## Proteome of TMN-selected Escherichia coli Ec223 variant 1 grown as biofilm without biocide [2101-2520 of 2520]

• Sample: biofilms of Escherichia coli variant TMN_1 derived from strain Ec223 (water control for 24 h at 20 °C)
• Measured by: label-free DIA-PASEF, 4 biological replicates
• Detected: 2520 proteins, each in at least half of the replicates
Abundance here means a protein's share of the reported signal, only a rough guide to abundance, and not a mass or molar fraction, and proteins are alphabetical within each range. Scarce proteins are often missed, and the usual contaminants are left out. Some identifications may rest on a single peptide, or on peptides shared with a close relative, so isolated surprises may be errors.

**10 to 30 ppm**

| gene | name |
| --- | --- |
| abgA | p-aminobenzoyl-glutamate hydrolase subunit A |
| abgB | p-aminobenzoyl-glutamate hydrolase subunit B |
| acpH | Acyl carrier protein phosphodiesterase |
| acrR | HTH-type transcriptional regulator AcrR |
| allA | Ureidoglycolate lyase |
| ampC | Beta-lactamase |
| araG | Arabinose import ATP-binding protein AraG |
| arsC | Arsenate reductase |
| baeS | Signal transduction histidine-protein kinase BaeS |
| bcr | Bicyclomycin resistance protein |
| betI | HTH-type transcriptional regulator BetI |
| bioB | Biotin synthase |
| borD | Prophage lipoprotein Bor homolog |
| btuD | Vitamin B12 import ATP-binding protein BtuD |
| ccmF | Cytochrome c-type biogenesis protein CcmF |
| chbF | 6-phospho-beta-glucosidase |
| cheA | Chemotaxis protein CheA |
| citD | Citrate lyase acyl carrier protein |
| cobS | Adenosylcobinamide-GDP ribazoletransferase |
| csiE | Stationary phase-inducible protein CsiE |
| cyaA | Adenylate cyclase |
| cysZ | Sulfate transporter CysZ |
| dgcE | Probable diguanylate cyclase DgcE |
| dgcP | Diguanylate cyclase DgcP |
| dgcZ | Diguanylate cyclase DgcZ |
| dmlR | HTH-type transcriptional regulator DmlR |
| dnaT | Replication restart protein DnaT |
| elyC | Envelope biogenesis factor ElyC |
| entH | Proofreading thioesterase EntH |
| fdoI | Formate dehydrogenase, cytochrome b556(fdo) subunit |
| feoB | Fe(2+) transporter FeoB |
| fes | Iron(III) enterobactin esterase |
| fliG | Flagellar motor switch protein FliG |
| folB | Dihydroneopterin aldolase |
| ftsB | Cell division protein FtsB |
| ftsL | Cell division protein FtsL |
| ftsQ | Cell division protein FtsQ |
| ftsW | Probable peptidoglycan glycosyltransferase FtsW |
| gcvH | Glycine cleavage system H protein |
| gcvR | Glycine cleavage system transcriptional repressor |
| glcF | Glycolate oxidase iron-sulfur subunit |
| gltS | Sodium/glutamate symporter |
| gsiA | Glutathione import ATP-binding protein GsiA |
| hdfR | HTH-type transcriptional regulator HdfR |
| hipA | Serine/threonine-protein kinase toxin HipA |
| hisM | Histidine/lysine/arginine/ornithine transport system permease protein HisM |
| holB | DNA polymerase III subunit delta' |
| hrpB | ATP-dependent RNA helicase HrpB |
| hycB | Formate hydrogenlyase subunit 2 |
| hycF | Formate hydrogenlyase subunit 6 |
| inaA | Protein InaA |
| iraP | Anti-adapter protein IraP |
| iscX | Protein IscX |
| kdpD | Sensor protein KdpD |
| lapA | Lipopolysaccharide assembly protein A |
| lipB | Octanoyltransferase |
| livF | High-affinity branched-chain amino acid transport ATP-binding protein LivF |
| lpxB | Lipid-A-disaccharide synthase |
| lrhA | Probable HTH-type transcriptional regulator LrhA |
| lsrC | Autoinducer 2 import system permease protein LsrC |
| lsrK | Autoinducer-2 kinase |
| lysC | Lysine-sensitive aspartokinase 3 |
| macB | Macrolide export ATP-binding/permease protein MacB |
| malS | Periplasmic alpha-amylase |
| manC | Mannose-1-phosphate guanylyltransferase |
| melR | Melibiose operon regulatory protein |
| menA | 1,4-dihydroxy-2-naphthoate octaprenyltransferase |
| menC | o-succinylbenzoate synthase |
| menE | 2-succinylbenzoate--CoA ligase |
| menF | Isochorismate synthase MenF |
| mntH | Divalent metal cation transporter MntH |
| mntR | Transcriptional regulator MntR |
| modC | Molybdenum import ATP-binding protein ModC |
| mqo | Malate:quinone oxidoreductase |
| murR | HTH-type transcriptional regulator MurR |
| nei | Endonuclease 8 |
| nrdE | Ribonucleoside-diphosphate reductase 2 subunit alpha |
| nrdG | Anaerobic ribonucleoside-triphosphate reductase-activating protein |
| paaK | Phenylacetate-coenzyme A ligase |
| pabB | Aminodeoxychorismate synthase component 1 |
| pgsA | CDP-diacylglycerol--glycerol-3-phosphate 3-phosphatidyltransferase |
| proY | Proline-specific permease ProY |
| qseB | Transcriptional regulatory protein QseB |
| recJ | Single-stranded-DNA-specific exonuclease RecJ |
| rnt | Ribonuclease T |
| rspR | HTH-type transcriptional repressor RspR |
| rstB | Sensor protein RstB |
| rsxC | Ion-translocating oxidoreductase complex subunit C |
| rtcB | RNA-splicing ligase RtcB |
| rutR | HTH-type transcriptional regulator RutR |
| satP | Succinate-acetate/proton symporter SatP |
| sbcC | Nuclease SbcCD subunit C |
| sbcD | Nuclease SbcCD subunit D |
| srlB | PTS system glucitol/sorbitol-specific EIIA component |
| tadA | tRNA-specific adenosine deaminase |
| tdcD | Propionate kinase |
| topB | DNA topoisomerase 3 |
| trg | Methyl-accepting chemotaxis protein III |
| trpE | Anthranilate synthase component 1 |
| ubiA | 4-hydroxybenzoate octaprenyltransferase |
| uidA | Beta-glucuronidase |
| ulaR | HTH-type transcriptional regulator UlaR |
| wcaK | Colanic acid biosynthesis protein WcaK |
| xseB | Exodeoxyribonuclease 7 small subunit |
| xylA | Xylose isomerase |
| xylR | Xylose operon regulatory protein |
| yacG | DNA gyrase inhibitor YacG |
| ybeH | Putative protein YbeH |
| ybeM | Putative protein YbeM |
| ybhR | Probable multidrug ABC transporter permease YbhR |
| ybiW | Probable dehydratase YbiW |
| ycgR | Flagellar brake protein YcgR |
| ychA | UPF0162 protein YchA |
| ydiK | Putative transport protein YdiK |
| ydjH | Uncharacterized sugar kinase YdjH |
| yeeA | Inner membrane protein YeeA |
| yegD | Uncharacterized chaperone protein YegD |
| yegV | Uncharacterized sugar kinase YegV |
| yehR | Uncharacterized lipoprotein YehR |
| yehX | Glycine betaine uptake system ATP-binding protein YehX |
| yfaZ | Outer membrane protein YfaZ |
| ygcE | Uncharacterized sugar kinase YgcE |
| ygcP | Uncharacterized protein YgcP |
| yggU | UPF0235 protein YggU |
| yhdX | Putative amino-acid ABC transporter permease protein YhdX |
| yhfZ | Uncharacterized protein YhfZ |
| yiaC | Peptidyl-lysine N-acetyltransferase YiaC |
| yiaJ | DNA-binding transcriptional repressor YiaJ |
| yibT | Uncharacterized protein YibT |
| yigZ | IMPACT family member YigZ |
| yihF | Uncharacterized protein YihF |
| yjbB | Putative inorganic phosphate export protein YjbB |
| yjbH | Uncharacterized lipoprotein YjbH |
| yjiL | Uncharacterized protein YjiL |
| ykgA | Putative HTH-type transcriptional regulator YkgA |
| ykgM | Large ribosomal subunit protein bL31B |
| ynfD | Uncharacterized protein YnfD |
| ynfE | Putative dimethyl sulfoxide reductase chain YnfE |
| ynfL | Uncharacterized HTH-type transcriptional regulator YnfL |
| yoaF | Uncharacterized protein YoaF |
| ypeB | Uncharacterized protein YpeB |
| yqeA | Carbamate kinase-like protein YqeA |
| yqeB | Uncharacterized protein YqeB |
| yqhC | HTH-type transcriptional regulator YqhC |
| yqiA | Esterase YqiA |
| ytfE | Iron-sulfur cluster repair protein YtfE |

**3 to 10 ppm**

| symbol | protein |
| --- | --- |
| acpS | Holo-[acyl-carrier-protein] synthase |
| ada | Bifunctional transcriptional activator/DNA repair enzyme Ada |
| ade | Adenine deaminase |
| allC | Allantoate amidohydrolase |
| amiC | N-acetylmuramoyl-L-alanine amidase AmiC |
| amiD | N-acetylmuramoyl-L-alanine amidase AmiD |
| ampG | Anhydromuropeptide permease |
| araA | L-arabinose isomerase |
| arfB | Peptidyl-tRNA hydrolase ArfB |
| betB | Betaine aldehyde dehydrogenase |
| betT | High-affinity choline transport protein |
| bfd | Bacterioferritin-associated ferredoxin |
| bolA | DNA-binding transcriptional regulator BolA |
| caiF | Transcriptional activatory protein CaiF |
| chbC | PTS system N,N'-diacetylchitobiose-specific EIIC component |
| cheZ | Protein phosphatase CheZ |
| citX | Apo-citrate lyase phosphoribosyl-dephospho-CoA transferase |
| coaE | Dephospho-CoA kinase |
| creB | Transcriptional regulatory protein CreB |
| cynR | HTH-type transcriptional regulator CynR |
| dcuS | Sensor histidine kinase DcuS |
| diaA | DnaA initiator-associating protein DiaA |
| dinG | ATP-dependent DNA helicase DinG |
| dinI | DNA damage-inducible protein I |
| dsbD | Thiol:disulfide interchange protein DsbD |
| dusB | tRNA-dihydrouridine synthase B |
| eutM | Bacterial microcompartment shell protein EutM |
| exuT | Hexuronate transporter |
| fdhD | Sulfur carrier protein FdhD |
| fdnG | Formate dehydrogenase, nitrate-inducible, major subunit |
| feoA | Fe(2+) transport protein A |
| fepC | Ferric enterobactin transport ATP-binding protein FepC |
| fhuD | Iron(3+)-hydroxamate-binding protein FhuD |
| fimC | Chaperone protein FimC |
| fldB | Flavodoxin 2 |
| flgK | Flagellar hook-associated protein 1 |
| flhE | Flagellar protein FlhE |
| fliI | Flagellum-specific ATP synthase |
| fliP | Flagellar biosynthetic protein FliP |
| ftnB | Bacterial non-heme ferritin-like protein |
| fucU | L-fucose mutarotase |
| gabP | Gamma-aminobutyric acid permease |
| garD | Galactarate dehydratase (L-threo-forming) |
| garL | 5-keto-4-deoxy-D-glucarate aldolase |
| garR | 2-hydroxy-3-oxopropionate reductase |
| gatR | Putative galactitol utilization operon repressor |
| gcl | Glyoxylate carboligase |
| glcC | Glc operon transcriptional activator |
| glrK | Sensor histidine kinase GlrK |
| gph | Phosphoglycolate phosphatase |
| grxA | Glutaredoxin 1 |
| gsiC | Glutathione transport system permease protein GsiC |
| gudD | Glucarate dehydratase |
| hemW | Heme chaperone HemW |
| hha | Hemolysin expression-modulating protein Hha |
| holD | DNA polymerase III subunit psi |
| hyaC | Probable Ni/Fe-hydrogenase 1 B-type cytochrome subunit |
| hybE | Hydrogenase-2 operon protein HybE |
| hycA | Formate hydrogenlyase regulatory protein HycA |
| hycC | Formate hydrogenlyase subunit 3 |
| hycG | Formate hydrogenlyase subunit 7 |
| hypA | Hydrogenase maturation factor HypA |
| hypF | Carbamoyltransferase HypF |
| hyuA | D-phenylhydantoinase |
| ibpB | Small heat shock protein IbpB |
| lacZ | Beta-galactosidase |
| lhr | Lhr helicase/uracil glycosylase |
| livG | High-affinity branched-chain amino acid transport ATP-binding protein LivG |
| lptC | Lipopolysaccharide export system protein LptC |
| lpxK | Tetraacyldisaccharide 4'-kinase |
| malT | HTH-type transcriptional regulator MalT |
| malX | PTS system maltose-specific EIICB component |
| malZ | Maltodextrin glucosidase |
| manB | Phosphomannomutase |
| marR | Multiple antibiotic resistance protein MarR |
| mazE | Antitoxin MazE |
| mazF | Endoribonuclease toxin MazF |
| mdaB | NADPH:quinone oxidoreductase MdaB |
| mdtB | Multidrug resistance protein MdtB |
| mdtG | Multidrug resistance protein MdtG |
| mgsA | Methylglyoxal synthase |
| mhpC | 2-hydroxy-6-oxononadienedioate/2-hydroxy-6-oxononatrienedioate hydrolase |
| mnaT | L-amino acid N-acyltransferase MnaT |
| mntS | Small protein MntS |
| mtgA | Biosynthetic peptidoglycan transglycosylase |
| mutH | DNA mismatch repair protein MutH |
| nadA | Quinolinate synthase |
| nfrB | Bacteriophage adsorption protein B |
| nrfA | Cytochrome c-552 |
| nudG | CTP pyrophosphohydrolase |
| nudL | Uncharacterized Nudix hydrolase NudL |
| otnC | 3-oxo-tetronate 4-phosphate decarboxylase |
| paaJ | 3-oxoadipyl-CoA/3-oxo-5,6-dehydrosuberyl-CoA thiolase |
| pabA | Aminodeoxychorismate synthase component 2 |
| pdeA | Probable cyclic di-GMP phosphodiesterase PdeA |
| pdeI | Probable cyclic di-GMP phosphodiesterase PdeI |
| pdeR | Cyclic di-GMP phosphodiesterase PdeR |
| pgrR | HTH-type transcriptional regulator PgrR |
| phnP | Phosphoribosyl 1,2-cyclic phosphate phosphodiesterase |
| polB | DNA polymerase II |
| prpR | Propionate catabolism operon regulatory protein |
| pstC | Phosphate transport system permease protein PstC |
| pxpA | 5-oxoprolinase subunit A |
| radD | Putative DNA repair helicase RadD |
| rcdA | HTH-type transcriptional regulator RcdA |
| rclR | RCS-specific HTH-type transcriptional activator RclR |
| recF | DNA replication and repair protein RecF |
| recG | ATP-dependent DNA helicase RecG |
| recO | DNA repair protein RecO |
| rfaH | Transcription antitermination protein RfaH |
| rimK | Ribosomal protein bS6--L-glutamate ligase |
| rlmC | 23S rRNA (uracil(747)-C(5))-methyltransferase RlmC |
| rmuC | DNA recombination protein RmuC |
| rof | Protein rof |
| rppH | RNA pyrophosphohydrolase |
| rsxA | Ion-translocating oxidoreductase complex subunit A |
| rsxB | Ion-translocating oxidoreductase complex subunit B |
| rsxE | Ion-translocating oxidoreductase complex subunit E |
| ruvC | Crossover junction endodeoxyribonuclease RuvC |
| scpA | Methylmalonyl-CoA mutase |
| sdiA | Regulatory protein SdiA |
| sfsA | Sugar fermentation stimulation protein A |
| sgrR | HTH-type transcriptional regulator SgrR |
| soxR | Redox-sensitive transcriptional activator SoxR |
| srlD | Sorbitol-6-phosphate 2-dehydrogenase |
| srlE | PTS system glucitol/sorbitol-specific EIIB component |
| ssuB | Aliphatic sulfonates import ATP-binding protein SsuB |
| stpA | DNA-binding protein StpA |
| tap | Methyl-accepting chemotaxis protein IV |
| tapT | tRNA-uridine aminocarboxypropyltransferase |
| tauB | Taurine import ATP-binding protein TauB |
| tcyL | L-cystine transport system permease protein TcyL |
| tdcC | Threonine/serine transporter TdcC |
| tdcG | L-serine dehydratase TdcG |
| thrB | Homoserine kinase |
| tmcA | tRNA(Met) cytidine acetyltransferase TmcA |
| trkH | Trk system potassium uptake protein TrkH |
| ttdR | HTH-type transcriptional activator TtdR |
| ubiV | Ubiquinone biosynthesis protein UbiV |
| ulaD | 3-keto-L-gulonate-6-phosphate decarboxylase UlaD |
| uspB | Universal stress protein B |
| wcaF | Putative colanic acid biosynthesis acetyltransferase WcaF |
| wza | Putative polysaccharide export protein Wza |
| wzc | Tyrosine-protein kinase wzc |
| wzxE | Lipid III flippase |
| xdhD | Probable hypoxanthine oxidase XdhD |
| yadE | Uncharacterized protein YadE |
| yaeP | UPF0253 protein YaeP |
| yahJ | Uncharacterized protein YahJ |
| ybaE | Uncharacterized protein YbaE |
| ybaQ | Uncharacterized HTH-type transcriptional regulator YbaQ |
| ybbY | Putative purine permease YbbY |
| ybhA | Pyridoxal phosphate phosphatase YbhA |
| ybiX | PKHD-type hydroxylase YbiX |
| ycaK | Uncharacterized NAD(P)H oxidoreductase YcaK |
| yciB | Inner membrane-spanning protein YciB |
| yciC | UPF0259 membrane protein YciC |
| yciW | Uncharacterized protein YciW |
| ydbD | Uncharacterized protein YdbD |
| ydbH | Probable phospholipid transport protein YdbH |
| ydbL | Probable chaperone-like protein YdbL |
| ydcV | Inner membrane ABC transporter permease protein YdcV |
| ydiH | Uncharacterized protein YdiH |
| ydjG | NADH-specific methylglyoxal reductase |
| ydjI | Uncharacterized protein YdjI |
| ydjJ | Uncharacterized zinc-type alcohol dehydrogenase-like protein YdjJ |
| ydjL | Uncharacterized zinc-type alcohol dehydrogenase-like protein YdjL |
| yebG | Uncharacterized protein YebG |
| yebQ | Uncharacterized transporter YebQ |
| yecE | UPF0759 protein YecE |
| yecJ | Uncharacterized protein YecJ |
| yecR | Uncharacterized protein YecR |
| yedE | Probable transporter YedE |
| yegU | Uncharacterized protein YegU |
| yehD | Uncharacterized fimbrial-like protein YehD |
| yejB | Inner membrane ABC transporter permease protein YejB |
| yfeC | Uncharacterized protein YfeC |
| yfhH | Uncharacterized HTH-type transcriptional regulator YfhH |
| yggR | Uncharacterized protein YggR |
| ygjP | UTP pyrophosphatase |
| yhfK | Uncharacterized protein YhfK |
| yhgE | Uncharacterized protein YhgE |
| yhjC | Uncharacterized HTH-type transcriptional regulator YhjC |
| yicI | Alpha-xylosidase |
| yidE | Putative transport protein YidE |
| yigA | Uncharacterized protein YigA |
| yihG | 1-acylglycerol-3-phosphate O-acyltransferase YihG |
| yihQ | Sulfoquinovosidase |
| yihR | Uncharacterized protein YihR |
| yihU | 3-sulfolactaldehyde reductase |
| yjbG | Uncharacterized protein YjbG |
| yjcZ | Uncharacterized protein YjcZ |
| yjjG | Pyrimidine 5'-nucleotidase YjjG |
| ynbE | Outer membrane lipoprotein YnbE |
| yneG | Uncharacterized protein YneG |
| ynfN | Uncharacterized protein YnfN |
| yobD | UPF0266 membrane protein YobD |
| yodB | Cytochrome b561 homolog 1 |
| yohC | Inner membrane protein YohC |
| ypdC | Uncharacterized HTH-type transcriptional regulator YpdC |
| yphA | Inner membrane protein YphA |
| yqeF | Probable acetyl-CoA acetyltransferase |
| yqeG | Inner membrane transport protein YqeG |
| yqiB | Uncharacterized protein YqiB |
| yqjA | Inner membrane protein YqjA |
| zapC | Cell division protein ZapC |

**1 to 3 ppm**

| gene name | protein |
| --- | --- |
| aegA | Putative oxidoreductase AegA |
| aer | Aerotaxis receptor |
| brnQ | Branched-chain amino acid permease BrnQ |
| bssR | Biofilm regulator BssR |
| ccp | Cytochrome c peroxidase Ccp |
| chbB | PTS system N,N'-diacetylchitobiose-specific EIIB component |
| cheB | Protein-glutamate methylesterase/protein-glutamine glutaminase |
| cof | HMP-PP phosphatase |
| cybB | Superoxide oxidase CybB |
| ddpF | Probable D,D-dipeptide transport ATP-binding protein DdpF |
| dgoA | 2-dehydro-3-deoxy-6-phosphogalactonate aldolase |
| dlgD | 2,3-diketo-L-gulonate reductase |
| dsbE | Thiol:disulfide interchange protein DsbE |
| feaB | Phenylacetaldehyde dehydrogenase |
| flhA | Flagellar biosynthesis protein FlhA |
| fliA | RNA polymerase sigma factor FliA |
| fryB | PTS system fructose-like EIIB component 1 |
| guaD | Guanine deaminase |
| hcaT | Probable 3-phenylpropionic acid transporter |
| hcxA | Hydroxycarboxylate dehydrogenase A |
| hybB | Probable Ni/Fe-hydrogenase 2 b-type cytochrome subunit |
| kgtP | Alpha-ketoglutarate permease |
| lomR | Putative protein LomR |
| maa | Maltose O-acetyltransferase |
| mdfA | Multidrug transporter MdfA |
| narJ | Nitrate reductase molybdenum cofactor assembly chaperone NarJ |
| norV | Anaerobic nitric oxide reductase flavorubredoxin |
| nuoK | NADH-quinone oxidoreductase subunit K |
| pgpB | Phosphatidylglycerophosphatase B |
| potC | Spermidine/putrescine transport system permease protein PotC |
| pspD | Phage shock protein D |
| psuG | Pseudouridine-5'-phosphate glycosidase |
| rbbA | Ribosome-associated ATPase |
| rcnR | Transcriptional repressor RcnR |
| rhsD | Protein RhsD |
| rhtA | Threonine/homoserine exporter RhtA |
| rihC | Non-specific ribonucleoside hydrolase RihC |
| rpmI | Large ribosomal subunit protein bL35 |
| rsmJ | Ribosomal RNA small subunit methyltransferase J |
| sfmC | Probable fimbrial chaperone SfmC |
| smg | Protein Smg |
| speF | Inducible ornithine decarboxylase |
| ssuE | FMN reductase (NADPH) |
| torZ | Trimethylamine-N-oxide reductase 2 |
| wcaC | Putative colanic acid biosynthesis glycosyl transferase WcaC |
| xynR | HTH-type transcriptional regulator XynR |
| yadS | UPF0126 inner membrane protein YadS |
| yafT | Uncharacterized lipoprotein YafT |
| ycaM | Inner membrane transporter YcaM |
| yccX | Acylphosphatase |
| yfcE | Phosphodiesterase YfcE |
| yfiC | tRNA1(Val) (adenine(37)-N6)-methyltransferase |
| yhdY | Inner membrane amino-acid ABC transporter permease protein YhdY |
| yheT | Putative esterase YheT |
| yieK | Uncharacterized protein YieK |
| yneE | Voltage-dependent anion channel-forming protein YneE |
| ynfM | Inner membrane transport protein YnfM |
| ypdA | Sensor histidine kinase YpdA |
| ypfG | Uncharacterized protein YpfG |
| ypfN | UPF0370 protein YpfN |
| zraR | Transcriptional regulatory protein ZraR |

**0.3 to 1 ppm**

| gene | protein name |
| --- | --- |
| atpB | ATP synthase subunit a |
| fhuB | Iron(3+)-hydroxamate import system permease protein FhuB |
| mdtQ | Putative multidrug resistance outer membrane protein MdtQ |
| nikE | Nickel import ATP-binding protein NikE |
| thpR | RNA 2',3'-cyclic phosphodiesterase |
| ugpA | sn-glycerol-3-phosphate transport system permease protein UgpA |
| ychO | Uncharacterized protein YchO |